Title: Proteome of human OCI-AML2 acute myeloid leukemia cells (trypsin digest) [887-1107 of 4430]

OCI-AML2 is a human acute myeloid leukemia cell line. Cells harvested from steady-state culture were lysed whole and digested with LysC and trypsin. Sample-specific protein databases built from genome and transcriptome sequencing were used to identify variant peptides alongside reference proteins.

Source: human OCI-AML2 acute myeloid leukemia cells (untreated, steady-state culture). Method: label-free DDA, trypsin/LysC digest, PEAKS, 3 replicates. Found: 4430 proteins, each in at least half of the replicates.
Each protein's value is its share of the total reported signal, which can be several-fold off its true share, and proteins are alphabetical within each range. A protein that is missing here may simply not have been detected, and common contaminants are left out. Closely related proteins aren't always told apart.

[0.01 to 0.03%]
gene,protein name
ABRACL,Costars family protein ABRACL
ACAD9,"Complex I assembly factor ACAD9, mitochondrial"
ACADM,"Medium-chain specific acyl-CoA dehydrogenase, mitochondrial"
ACOT13,Acyl-coenzyme A thioesterase 13
ACSL4,Long-chain-fatty-acid--CoA ligase 4
ACY1,Aminoacylase-1
ADISSP,Adipose-secreted signaling protein
ALDH1B1,"Aldehyde dehydrogenase X, mitochondrial"
ARHGAP45,Rho GTPase-activating protein 45
ARID3A,AT-rich interactive domain-containing protein 3A
ATP1B3,Sodium/potassium-transporting ATPase subunit beta-3
ATP5MF,"ATP synthase F(0) complex subunit f, mitochondrial"
ATP6V1B2,"V-type proton ATPase subunit B, brain isoform"
BAX,Apoptosis regulator BAX
BCAS2,Pre-mRNA-splicing factor SPF27
BLMH,Bleomycin hydrolase
BMS1,Ribosome biogenesis protein BMS1 homolog
BRD4,Bromodomain-containing protein 4
BTF3L4,Transcription factor BTF3 homolog 4
BTK,Tyrosine-protein kinase BTK
BYSL,Bystin
BZW2,eIF5-mimic protein 1
CASP1,Caspase-1
CDC73,Parafibromin
CDK1,Cyclin-dependent kinase 1
CDK6,Cyclin-dependent kinase 6
CDKN2AIP,CDKN2A-interacting protein
CELF2,CUGBP Elav-like family member 2
CHMP4A,Charged multivesicular body protein 4a
CLNS1A,Methylosome subunit pICln
CLPB,Mitochondrial disaggregase
CNDP2,Cytosolic non-specific dipeptidase
CNP,"2',3'-cyclic-nucleotide 3'-phosphodiesterase"
COASY,Bifunctional coenzyme A synthase
CPSF7,Cleavage and polyadenylation specificity factor subunit 7
CSTB,Cystatin-B
CSTF2,Cleavage stimulation factor subunit 2
CTPS1,CTP synthase 1
CYBB,NADPH oxidase 2
CYC1,"Cytochrome c1, heme protein, mitochondrial"
DACH1,Dachshund homolog 1
DCTN2,Dynactin subunit 2
DDX47,Probable ATP-dependent RNA helicase DDX47
DENR,Density-regulated protein
DNPH1,5-hydroxymethyl-dUMP N-hydrolase
DOCK10,Dedicator of cytokinesis protein 10
DRG1,Developmentally-regulated GTP-binding protein 1
DYNC1LI1,Cytoplasmic dynein 1 light intermediate chain 1
EBNA1BP2,Probable rRNA-processing protein EBP2
ECPAS,Proteasome adapter and scaffold protein ECM29
EEA1,Early endosome antigen 1
EHD1,EH domain-containing protein 1
EIF3M,Eukaryotic translation initiation factor 3 subunit M
EIF4A2,Eukaryotic initiation factor 4A-II
EIF4EBP1,Eukaryotic translation initiation factor 4E-binding protein 1
EIF5,Eukaryotic translation initiation factor 5
ERLIN1,Erlin-1
EXOSC2,Exosome complex component RRP4
FKBP5,Peptidyl-prolyl cis-trans isomerase FKBP5
GEMIN5,Gem-associated protein 5
GLG1,Golgi apparatus protein 1
GPKOW,G-patch domain and KOW motifs-containing protein
GRHPR,Glyoxylate reductase/hydroxypyruvate reductase
GRWD1,Glutamate-rich WD repeat-containing protein 1
HACD3,Very-long-chain (3R)-3-hydroxyacyl-CoA dehydratase 3
HAT1,Histone acetyltransferase type B catalytic subunit
HEXB,Beta-hexosaminidase subunit beta
HGH1,Protein HGH1 homolog
HNRNPUL1,Heterogeneous nuclear ribonucleoprotein U-like protein 1
HSPH1,Heat shock protein 105 kDa
IDE,Insulin-degrading enzyme
IDH3A,"Isocitrate dehydrogenase [NAD] subunit alpha, mitochondrial"
IGF2R,Cation-independent mannose-6-phosphate receptor
IK,Protein Red
KDM1A,Lysine-specific histone demethylase 1A
KIAA1143,Uncharacterized protein KIAA1143
LAMTOR1,Ragulator complex protein LAMTOR1
LARP4B,La-related protein 4B
LIG3,DNA ligase 3
LPCAT2,Lysophosphatidylcholine acyltransferase 2
LSM2,U6 snRNA-associated Sm-like protein LSm2
LSM3,U6 snRNA-associated Sm-like protein LSm3
LSM8,U6 snRNA-associated Sm-like protein LSm8
LUC7L3,Luc7-like protein 3
MAP4,Microtubule-associated protein 4
MARCKS,Myristoylated alanine-rich C-kinase substrate
MAT2A,S-adenosylmethionine synthase isoform type-2
MOGS,Mannosyl-oligosaccharide glucosidase
MPST,3-mercaptopyruvate sulfurtransferase
MRPL11,Large ribosomal subunit protein uL11m
MRPL12,Large ribosomal subunit protein bL12m
MTCH2,Mitochondrial carrier homolog 2
MTHFD1L,"Monofunctional C1-tetrahydrofolate synthase, mitochondrial"
MTO1,"5-taurinomethyluridine-[tRNA] synthase subunit MTO1, mitochondrial"
NAA10,N-alpha-acetyltransferase 10
NAMPT,Nicotinamide phosphoribosyltransferase
NCAPG,Condensin complex subunit 3
NDUFA8,NADH dehydrogenase [ubiquinone] 1 alpha subcomplex subunit 8
NDUFB11,"NADH dehydrogenase [ubiquinone] 1 beta subcomplex subunit 11, mitochondrial"
NIT2,Omega-amidase NIT2
NOL6,Nucleolar protein 6
NOP14,Nucleolar protein 14
NPM3,Nucleoplasmin-3
NUP133,Nuclear pore complex protein Nup133
NUP205,Nuclear pore complex protein Nup205
OSBP,Oxysterol-binding protein 1
OSGEP,tRNA N6-adenosine threonylcarbamoyltransferase
PA2G4,Proliferation-associated protein 2G4
PAFAH1B3,Platelet-activating factor acetylhydrolase IB subunit alpha1
PAICS,Bifunctional phosphoribosylaminoimidazole carboxylase/phosphoribosylaminoimidazole succinocarboxamide synthetase
PDAP1,28 kDa heat- and acid-stable phosphoprotein
PDCD6,Programmed cell death protein 6
PFDN5,Prefoldin subunit 5
PITRM1,"Presequence protease, mitochondrial"
PLAC8,Placenta-specific gene 8 protein
PLEK,Pleckstrin
PMPCB,Mitochondrial-processing peptidase subunit beta
POLA1,DNA polymerase alpha catalytic subunit
POLDIP3,Polymerase delta-interacting protein 3
POLE3,DNA polymerase epsilon subunit 3
POP1,Ribonucleases P/MRP protein subunit POP1
PPP1CB,Serine/threonine-protein phosphatase PP1-beta catalytic subunit
PPP1R7,Protein phosphatase 1 regulatory subunit 7
PPP2R2A,Serine/threonine-protein phosphatase 2A 55 kDa regulatory subunit B alpha isoform
PRPSAP2,Phosphoribosyl pyrophosphate synthase-associated protein 2
PSMD8,26S proteasome non-ATPase regulatory subunit 8
PSMD9,26S proteasome non-ATPase regulatory subunit 9
PSPC1,Paraspeckle component 1
PTRHD1,Putative peptidyl-tRNA hydrolase PTRHD1
RAB10,Ras-related protein Rab-10
RAB1B,Ras-related protein Rab-1B
RAB2A,Ras-related protein Rab-2A
RAD21,Double-strand-break repair protein rad21 homolog
RAE1,mRNA export factor RAE1
RARS1,"Arginine--tRNA ligase, cytoplasmic"
RASGRP2,RAS guanyl-releasing protein 2
RAVER1,Ribonucleoprotein PTB-binding 1
RBM12,RNA-binding protein 12
RBM17,Splicing factor 45
RBM28,RNA-binding protein 28
RBM3,RNA-binding protein 3
REXO2,"Oligoribonuclease, mitochondrial"
RFC2,Replication factor C subunit 2
RFC5,Replication factor C subunit 5
RIGI,Antiviral innate immune response receptor RIG-I
RNASEH2B,Ribonuclease H2 subunit B
RPF2,Ribosome production factor 2 homolog
RPL7L1,Ribosomal protein uL30-like
RPRD1B,Regulation of nuclear pre-mRNA domain-containing protein 1B
RRP9,U3 small nucleolar RNA-interacting protein 2
RTN4,Reticulon-4
S100A9,Protein S100-A9
SAMM50,Sorting and assembly machinery component 50 homolog
SEC16A,Protein transport protein Sec16A
SEC61A1,Protein transport protein Sec61 subunit alpha isoform 1
SEPTIN11,Septin-11
SF3B5,Splicing factor 3B subunit 5
SGTA,Small glutamine-rich tetratricopeptide repeat-containing protein alpha
SH3BGRL,Adapter SH3BGRL
SH3KBP1,SH3 domain-containing kinase-binding protein 1
SLC16A3,Monocarboxylate transporter 4
SLIRP,"SRA stem-loop-interacting RNA-binding protein, mitochondrial"
SMARCC1,SWI/SNF complex subunit SMARCC1
SMC4,Structural maintenance of chromosomes protein 4
SNX5,Sorting nexin-5
SRP19,Signal recognition particle 19 kDa protein
SRSF1,Serine/arginine-rich splicing factor 1
SRSF2,Serine/arginine-rich splicing factor 2
SRSF5,Serine/arginine-rich splicing factor 5
SSR4,Translocon-associated protein subunit delta
STK4,Serine/threonine-protein kinase 4
STT3B,Dolichyl-diphosphooligosaccharide--protein glycosyltransferase subunit STT3B
STXBP2,Syntaxin-binding protein 2
SUCLG1,"Succinate--CoA ligase [ADP/GDP-forming] subunit alpha, mitochondrial"
SUN2,SUN domain-containing protein 2
SURF4,Surfeit locus protein 4
TAF15,TATA-binding protein-associated factor 2N
TBCA,Tubulin-specific chaperone A
TBCE,Tubulin-specific chaperone E
TBL1XR1,F-box-like/WD repeat-containing protein TBL1XR1
TBRG4,FAST kinase domain-containing protein 4
THOC2,THO complex subunit 2
TIMM44,Mitochondrial import inner membrane translocase subunit TIM44
TMX3,Protein disulfide-isomerase TMX3
TOMM34,Mitochondrial import receptor subunit TOM34
TRIM22,E3 ubiquitin-protein ligase TRIM22
TRMT10C,tRNA methyltransferase 10 homolog C
TSNAX,Translin-associated protein X
TUBG1,Tubulin gamma-1 chain
TWF2,Twinfilin-2
U2SURP,U2 snRNP-associated SURP motif-containing protein
UBE2V2,Ubiquitin-conjugating enzyme E2 variant 2
UFC1,Ubiquitin-fold modifier-conjugating enzyme 1
VAT1,Synaptic vesicle membrane protein VAT-1 homolog
VPS29,Vacuolar protein sorting-associated protein 29
WDR3,WD repeat-containing protein 3
WDR77,Methylosome protein WDR77
XPO7,Exportin-7
ZC3H11A,Zinc finger CCCH domain-containing protein 11A

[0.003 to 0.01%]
gene,description
ABCF2,ATP-binding cassette sub-family F member 2
AKR1A1,Aldo-keto reductase family 1 member A1
ARL8B,ADP-ribosylation factor-like protein 8B
ARPC5L,Actin-related protein 2/3 complex subunit 5-like protein
ATP1A1,Sodium/potassium-transporting ATPase subunit alpha-1
CNOT1,CCR4-NOT transcription complex subunit 1
FAM120A,Constitutive coactivator of PPAR-gamma-like protein 1
GNB2,Guanine nucleotide-binding protein G(I)/G(S)/G(T) subunit beta-2
ILKAP,Integrin-linked kinase-associated serine/threonine phosphatase 2C
KIF2A,Kinesin-like protein KIF2A
MAP2K2,Dual specificity mitogen-activated protein kinase kinase 2
NEDD8,Ubiquitin-like protein NEDD8
NOP10,H/ACA ribonucleoprotein complex subunit 3
PDS5B,Sister chromatid cohesion protein PDS5 homolog B
POLR2E,"DNA-directed RNA polymerases I, II, and III subunit RPABC1"
PPP6R1,Serine/threonine-protein phosphatase 6 regulatory subunit 1
RNASET2,Ribonuclease T2
SACM1L,Phosphatidylinositol-3-phosphatase SAC1
SEC24C,Protein transport protein Sec24C
TECR,Very-long-chain enoyl-CoA reductase
TMEM33,Transmembrane protein 33
UBA6,Ubiquitin-like modifier-activating enzyme 6